# Trypanosoma cruzi TCDM_05557 ATP-dependent RNA helicase

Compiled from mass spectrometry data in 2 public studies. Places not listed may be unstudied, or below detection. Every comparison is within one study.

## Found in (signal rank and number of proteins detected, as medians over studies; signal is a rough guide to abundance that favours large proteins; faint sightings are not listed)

- cultured cells: no. 1200 of 3400 (2 studies, 1000 to 1400)
- cultured cells (Trypanosoma cruzi with Rattus norvegicus): no. 1600 of 3100 (1 study)

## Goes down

- Trypanosoma cruzi Sylvio X10 cell culture-derived trypomastigotes from infected H9-C2 cardiomyocyte cultures vs Trypanosoma cruzi Sylvio X10 epimastigotes from axenic culture; cell-derived trypomastigotes vs epimastigotes: 1.3× (n=4)